Title: PF3D7_0526900 (Transmembrane emp24 domain-containing protein, putative), Plasmodium falciparum [A0A5K1K8K6]

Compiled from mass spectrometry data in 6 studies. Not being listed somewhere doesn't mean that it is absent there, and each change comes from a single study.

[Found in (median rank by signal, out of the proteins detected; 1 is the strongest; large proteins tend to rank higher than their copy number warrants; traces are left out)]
  cultured cells	no. 860 of 3800 (2 studies, 660 to 1100)
  gametocytes	no. 1100 of 3300 (2 studies, 520 to 1600)
  stage V gametocytes	no. 1200 of 2300 (1 study)
  cultured cells (Plasmodium falciparum with Homo sapiens)	no. 1400 of 2500 (1 study)
  asexual blood stage (Plasmodium falciparum with Homo sapiens)	no. 2200 of 5900 (1 study)